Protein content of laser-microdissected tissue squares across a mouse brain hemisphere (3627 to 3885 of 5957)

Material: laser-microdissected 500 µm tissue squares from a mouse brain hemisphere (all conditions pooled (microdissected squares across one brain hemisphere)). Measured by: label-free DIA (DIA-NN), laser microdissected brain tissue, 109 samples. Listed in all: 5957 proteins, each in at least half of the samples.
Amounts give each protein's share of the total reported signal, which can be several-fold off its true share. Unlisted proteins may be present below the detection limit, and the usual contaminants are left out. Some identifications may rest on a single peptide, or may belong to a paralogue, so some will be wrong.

Symbol	Description	Amount (ppm)	Found in
Rprd1a	Regulation of nuclear pre-mRNA domain-containing protein 1A	29	101/109
Efnb3	Ephrin-B3	29	73/109
Urod	Uroporphyrinogen decarboxylase	29	73/109
Jak1	Tyrosine-protein kinase JAK1	29	105/109
Atg5	Autophagy protein 5	28	96/109
Tspan14	Tetraspanin-14	28	92/109
Nme3	Nucleoside diphosphate kinase 3	28	80/109
Babam1	BRISC and BRCA1-A complex member 1	28	79/109
Pik3ca	Phosphatidylinositol 4,5-bisphosphate 3-kinase catalytic subunit alpha isoform	28	109/109
Ankrd13a	Ankyrin repeat domain-containing protein 13A	28	101/109
Scn8a	Sodium channel protein type 8 subunit alpha	28	101/109
Myl6b	Myosin light chain 6B	28	106/109
Erlec1	Endoplasmic reticulum lectin 1	28	93/109
Gclm	Glutamate--cysteine ligase regulatory subunit	28	73/109
Surf1	Surfeit locus protein 1	28	100/109
Ccdc51	Mitochondrial potassium channel	28	106/109
Cstf3	Cleavage stimulation factor subunit 3	28	108/109
Tmem263	Transmembrane protein 263	28	74/109
Tmem259	Membralin	28	100/109
Olfr1046	Olfactory receptor	28	91/109
Ltn1	E3 ubiquitin-protein ligase listerin	28	107/109
Cnot7	CCR4-NOT transcription complex subunit 7	28	104/109
Nhlrc2	NHL repeat-containing protein 2	28	103/109
Fmn2	Formin-2	28	102/109
Cldn10	Claudin-10	28	108/109
Kcnq3	Potassium voltage-gated channel subfamily KQT member 3	28	104/109
Arih2	E3 ubiquitin-protein ligase ARIH2	28	87/109
Tsc22d2	TSC22 domain family protein 2	28	85/109
Tbc1d5	TBC1 domain family member 5	28	104/109
Pnpo	Pyridoxine-5'-phosphate oxidase	28	87/109
Cog4	Conserved oligomeric Golgi complex subunit 4	28	99/109
Becn1	Beclin-1	28	103/109
Bckdhb	2-oxoisovalerate dehydrogenase subunit beta, mitochondrial	28	106/109
Slfnl1	Schlafen-like protein 1	28	59/109
Kcnab1	Voltage-gated potassium channel subunit beta-1	28	94/109
Stk11	Serine/threonine-protein kinase STK11	28	108/109
Abca17	ATP-binding cassette sub-family A member 17	28	63/109
Polr1c	DNA-directed RNA polymerases I and III subunit RPAC1	28	85/109
Kcnt1	Potassium channel subfamily T member 1	28	81/109
Pigu	GPI-anchor transamidase component PIGU	28	103/109
Ccm2	Cerebral cavernous malformations protein 2 homolog	28	107/109
Ubtf	Nucleolar transcription factor 1	28	108/109
Ptpn1	Tyrosine-protein phosphatase non-receptor type 1	28	85/109
Tnfrsf21	Tumor necrosis factor receptor superfamily member 21	28	101/109
Metap1	Methionine aminopeptidase 1	28	82/109
Snw1	SNW domain-containing protein 1	28	102/109
Rapgef5	Rap guanine nucleotide exchange factor 5	28	86/109
Rars2	Probable arginine--tRNA ligase, mitochondrial	28	106/109
Ca11	Carbonic anhydrase-related protein 11	28	81/109
Amigo1	Amphoterin-induced protein 1	28	88/109
Tmem163	Transmembrane protein 163	28	77/109
Kcnd3	A-type voltage-gated potassium channel KCND3	28	85/109
Ppip5k1	Inositol hexakisphosphate and diphosphoinositol-pentakisphosphate kinase 1	28	108/109
Serpini1	Neuroserpin	28	106/109
Jam3	Junctional adhesion molecule C	28	74/109
Minpp1	Multiple inositol polyphosphate phosphatase 1	28	109/109
Rbm25	RNA-binding protein 25	28	109/109
Scyl1	N-terminal kinase-like protein	28	104/109
Fam151b	Protein FAM151B	28	85/109
Lsm12	Protein LSM12	28	85/109
Edil3	EGF-like repeat and discoidin I-like domain-containing protein 3	28	94/109
Mtx2	Metaxin-2	28	64/109
Sf3a3	Splicing factor 3A subunit 3	28	106/109
Srprb	Signal recognition particle receptor subunit beta	28	97/109
Cpt2	Carnitine O-palmitoyltransferase 2, mitochondrial	28	72/109
Kdm1a	Lysine-specific histone demethylase 1A	28	90/109
Dgkz	Diacylglycerol kinase zeta	28	105/109
Aars2	Alanine--tRNA ligase, mitochondrial	28	97/109
Tkfc	Triokinase/FMN cyclase	28	105/109
Dock5	Dedicator of cytokinesis protein 5	28	103/109
Map7	Ensconsin	28	100/109
Macrod2	ADP-ribose glycohydrolase MACROD2	28	94/109
Ireb2	Iron-responsive element-binding protein 2	28	108/109
Asphd1	Aspartate beta-hydroxylase domain-containing protein 1	28	98/109
Nup54	Nuclear pore complex protein Nup54	28	87/109
Dnajc8	DnaJ homolog subfamily C member 8	27	75/109
Supt5h	Transcription elongation factor SPT5	27	105/109
Znfx1	NFX1-type zinc finger-containing protein 1	27	107/109
Trrap	Transformation/transcription domain-associated protein	27	105/109
Arfgap3	ADP-ribosylation factor GTPase-activating protein 3	27	103/109
Kpna6	Importin subunit alpha-7	27	107/109
Commd6	COMM domain-containing protein 6	27	91/109
Ptbp1	Polypyrimidine tract-binding protein 1	27	108/109
Nek7	Serine/threonine-protein kinase Nek7	27	93/109
Cnot9	CCR4-NOT transcription complex subunit 9	27	109/109
Mterf2	Transcription termination factor 2, mitochondrial	27	105/109
Denr	Density-regulated protein	27	77/109
Kctd6	BTB/POZ domain-containing protein KCTD6	27	98/109
Katnal1	Katanin p60 ATPase-containing subunit A-like 1	27	79/109
Ccdc92	Coiled-coil domain-containing protein 92	27	77/109
Mpc1	Mitochondrial pyruvate carrier 1	27	56/109
Pum1	Pumilio homolog 1	27	92/109
Wdr82	WD repeat-containing protein 82	27	87/109
Lyst	Lysosomal-trafficking regulator	27	108/109
Irf3	Interferon regulatory factor 3	27	107/109
Mvd	Diphosphomevalonate decarboxylase	27	98/109
Strip2	Striatin-interacting proteins 2	27	101/109
Tbc1d10a	TBC1 domain family member 10A	27	104/109
Ssbp1	Single-stranded DNA-binding protein	27	82/109
Tgfbrap1	Transforming growth factor-beta receptor-associated protein 1	27	106/109
Rmnd1	Required for meiotic nuclear division protein 1 homolog	27	102/109
Afg1l	AFG1-like ATPase	27	109/109
Dolk	Dolichol kinase	27	105/109
Pptc7	Protein phosphatase PTC7 homolog	27	82/109
Smarce1	SWI/SNF-related matrix-associated actin-dependent regulator of chromatin subfamily E member 1	27	97/109
Nxn	Nucleoredoxin	27	104/109
Etnk1	Ethanolamine kinase 1	27	106/109
Vrk3	Serine/threonine-protein kinase VRK3	27	101/109
Mrpl46	Large ribosomal subunit protein mL46	27	109/109
Pcdh10	OL-protocadherin isoform	27	96/109
Hscb	Iron-sulfur cluster co-chaperone protein HscB	27	104/109
Saal1	Protein SAAL1	27	105/109
Mcat	Malonyl-CoA-acyl carrier protein transacylase, mitochondrial	27	93/109
Ptgr3	Prostaglandin reductase-3	27	101/109
Mri1	Methylthioribose-1-phosphate isomerase	27	105/109
Tbck	TBC domain-containing protein kinase-like protein	27	94/109
Erc1	ELKS/Rab6-interacting/CAST family member 1	27	84/109
Engase	Cytosolic endo-beta-N-acetylglucosaminidase	27	99/109
Cyp2d12	Cytochrome P450	27	73/109
Ankrd34b	Ankyrin repeat domain-containing protein 34B	27	102/109
Rock1	Rho-associated protein kinase 1	27	95/109
Ewsr1	RNA-binding protein EWS	27	57/109
Rad21	Double-strand-break repair protein rad21 homolog	27	102/109
Arl6	ADP-ribosylation factor-like protein 6	27	106/109
Exosc6	Exosome complex component MTR3	27	89/109
Fdft1	Squalene synthase	27	79/109
Cracd	Capping protein-inhibiting regulator of actin dynamics	27	85/109
Lyrm4	LYR motif-containing protein 4	27	77/109
Hs1bp3	HCLS1-binding protein 3	27	109/109
Vps37c	Vacuolar protein sorting-associated protein 37C	27	107/109
Ppp1r13b	Apoptosis-stimulating of p53 protein 1	27	87/109
Cd2ap	CD2-associated protein	27	87/109
Abcg1	ATP-binding cassette sub-family G member 1	27	84/109
Nprl3	GATOR1 complex protein NPRL3	27	105/109
B3gat3	Galactosylgalactosylxylosylprotein 3-beta-glucuronosyltransferase 3	27	94/109
Asb6	Ankyrin repeat and SOCS box protein 6	27	108/109
Gldc	Glycine dehydrogenase (decarboxylating), mitochondrial	27	103/109
Gba1	Lysosomal acid glucosylceramidase	27	109/109
Ercc4	DNA repair endonuclease XPF	27	106/109
Prkaa1	5'-AMP-activated protein kinase catalytic subunit alpha-1	27	91/109
Snu13	NHP2-like protein 1	26	60/109
Grk6	G protein-coupled receptor kinase 6	26	81/109
Vasp	Vasodilator-stimulated phosphoprotein	26	103/109
Thyn1	Thymocyte nuclear protein 1	26	86/109
Gng5	Guanine nucleotide-binding protein G(I)/G(S)/G(O) subunit gamma-5	26	55/109
Ppm1b	Protein phosphatase 1B	26	65/109
Adcy8	Adenylate cyclase type 8	26	85/109
Plin4	Perilipin-4	26	88/109
Prr36	Proline-rich 36	26	80/109
Exoc6	Exocyst complex component 6	26	107/109
Thoc1	THO complex subunit 1	26	100/109
Sema4a	Semaphorin-4A	26	89/109
Smu1	WD40 repeat-containing protein SMU1	26	96/109
Porcn	Protein-serine O-palmitoleoyltransferase porcupine	26	75/109
Sec61g	Protein transport protein Sec61 subunit gamma	26	103/109
Sorbs3	Vinexin	26	89/109
Tenm1	Teneurin-1	26	87/109
Dph2	2-(3-amino-3-carboxypropyl)histidine synthase subunit 2	26	91/109
Tlcd4	TLC domain-containing protein 4	26	93/109
Rabl3	Rab-like protein 3	26	107/109
Mlf2	Myeloid leukemia factor 2	26	96/109
Ears2	Nondiscriminating glutamyl-tRNA synthetase EARS2, mitochondrial	26	100/109
Aatk	Serine/threonine-protein kinase LMTK1	26	105/109
Aplp2	Amyloid beta precursor like protein 2	26	94/109
Btbd8	BTB/POZ domain-containing protein 8	26	64/109
Amfr	E3 ubiquitin-protein ligase AMFR	26	79/109
Tcerg1	Transcription elongation regulator 1	26	81/109
Tacc1	Transforming acidic coiled-coil-containing protein 1	26	77/109
Cyp2j9	Cytochrome P450 CYP2J9	26	107/109
Abca7	ATP-binding cassette sub-family A member 7	26	101/109
Abca1	Phospholipid-transporting ATPase ABCA1	26	103/109
Ncor2	Nuclear receptor corepressor 2	26	108/109
Ecsit	Evolutionarily conserved signaling intermediate in Toll pathway, mitochondrial	26	109/109
Ccdc124	Coiled-coil domain-containing protein 124	26	81/109
Gpr37	Prosaposin receptor GPR37	26	92/109
Ints3	Integrator complex subunit 3	26	104/109
Abtb3	Ankyrin repeat- and BTB/POZ domain-containing protein 3	26	99/109
Nck1	SH2/SH3 adapter protein Nck1	26	83/109
Usp13	Ubiquitin carboxyl-terminal hydrolase 13	26	83/109
Ublcp1	Ubiquitin-like domain-containing CTD phosphatase 1	26	108/109
Cutc	Copper homeostasis protein cutC homolog	26	79/109
Ctdp1	RNA polymerase II subunit A C-terminal domain phosphatase	26	80/109
Scg5	Neuroendocrine protein 7B2	26	77/109
Grik2	Glutamate receptor ionotropic, kainate 2	26	109/109
Cda	Cytidine deaminase	26	74/109
Ppp1r1b	Protein phosphatase 1 regulatory subunit 1B	26	63/109
Ubfd1	Ubiquitin domain-containing protein UBFD1	26	94/109
Islr2	Immunoglobulin superfamily containing leucine-rich repeat protein 2	26	106/109
Faim2	Protein lifeguard 2	26	66/109
Cog6	Conserved oligomeric Golgi complex subunit 6	26	108/109
Ranbp6	Ran-binding protein 6	26	109/109
Atg16l1	Autophagy-related protein 16-1	26	95/109
Ugt8	2-hydroxyacylsphingosine 1-beta-galactosyltransferase	26	94/109
B4galnt1	Beta-1,4 N-acetylgalactosaminyltransferase 1	26	81/109
Gigyf2	GRB10-interacting GYF protein 2	26	93/109
Eipr1	EARP and GARP complex-interacting protein 1	26	63/109
Bbs5	BBSome complex member BBS5	26	96/109
Eif2b5	Translation initiation factor eIF2B subunit epsilon	26	99/109
Dalrd3	DALR anticodon-binding domain-containing protein 3	26	105/109
Cth	Cystathionine gamma-lyase	26	109/109
Chac2	Putative glutathione-specific gamma-glutamylcyclotransferase 2	26	98/109
Herc1	HECT and RLD domain-containing E3 ubiquitin protein ligase family member 1	26	109/109
Vamp4	Vesicle-associated membrane protein 4	26	72/109
Otud7b	OTU domain-containing protein 7B	26	104/109
Pnkd	Probable thioesterase PNKD	26	64/109
Smad4	Mothers against decapentaplegic homolog 4	25	107/109
Psmd14	26S proteasome non-ATPase regulatory subunit 14	25	79/109
Unc80	Protein unc-80 homolog	25	104/109
Usp39	Ubiquitin carboxyl-terminal hydrolase 39	25	108/109
Ago1	Protein argonaute-1	25	98/109
Numa1	Nuclear mitotic apparatus protein 1	25	107/109
Mettl13	eEF1A lysine and N-terminal methyltransferase	25	101/109
Cavin1	Caveolae-associated protein 1	25	93/109
Dcun1d3	DCN1-like protein 3	25	99/109
Gdpgp1	GDP-D-glucose phosphorylase 1	25	105/109
Rpf2	Ribosome production factor 2 homolog	25	107/109
Vamp7	Vesicle-associated membrane protein 7	25	89/109
Ankrd17	Ankyrin repeat domain-containing protein 17	25	101/109
Nrn1	Neuritin	25	62/109
Mrpl51	Large ribosomal subunit protein mL51	25	101/109
Washc1	WASH complex subunit 1	25	90/109
Sidt1	SID1 transmembrane family member 1	25	85/109
Dennd10	DENN domain-containing protein 10	25	98/109
Egln1	Egl nine homolog 1	25	107/109
Kndc1	Kinase non-catalytic C-lobe domain-containing protein 1	25	104/109
Atxn2	Ataxin-2	25	70/109
Adcyap1r1	Pituitary adenylate cyclase-activating polypeptide type I receptor	25	72/109
F3	Tissue factor	25	75/109
Ache	Acetylcholinesterase	25	98/109
Gorasp2	Golgi reassembly-stacking protein 2	25	106/109
Sec24a	Protein transport protein Sec24A	25	107/109
Upf3b	UPF3 regulator of nonsense transcripts homolog B (yeast)	25	100/109
Ghitm	Growth hormone-inducible transmembrane protein	25	104/109
Osbp2	Oxysterol-binding protein 2	25	79/109
Commd2	COMM domain-containing protein 2	25	74/109
Stk38	Serine/threonine-protein kinase 38	25	80/109
Xpo6	Exportin-6	25	107/109
Coq3	Ubiquinone biosynthesis O-methyltransferase, mitochondrial	25	71/109
Rnf123	E3 ubiquitin-protein ligase RNF123	25	108/109
Clpb	Mitochondrial disaggregase	25	91/109
Ctbp2	C-terminal-binding protein 2	25	81/109
Grk3	G protein-coupled receptor kinase 3	25	104/109
Bcam	Basal cell adhesion molecule	25	86/109
Cd2bp2	CD2 antigen cytoplasmic tail-binding protein 2	25	79/109
Gipc2	PDZ domain-containing protein GIPC2	25	80/109
Ppp6r1	Serine/threonine-protein phosphatase 6 regulatory subunit 1	25	90/109
Tmem132b	Transmembrane protein 132B	25	106/109
Ttc1	Tetratricopeptide repeat protein 1	25	77/109
Palm3	Paralemmin-3	25	79/109
Rnf31	E3 ubiquitin-protein ligase RNF31	25	108/109
Capn7	Calpain-7	25	99/109
Gcat	2-amino-3-ketobutyrate coenzyme A ligase, mitochondrial	25	109/109
Abca5	Cholesterol transporter ABCA5	25	107/109
Rrm2b	Ribonucleoside-diphosphate reductase subunit M2 B	25	107/109
Ppox	Protoporphyrinogen oxidase	25	109/109
Rpap3	RNA polymerase II-associated protein 3	25	97/109
Smc3	Structural maintenance of chromosomes protein 3	25	106/109
Epb41l4b	Band 4.1-like protein 4B	25	102/109
Itih5	Inter-alpha-trypsin inhibitor heavy chain H5	25	91/109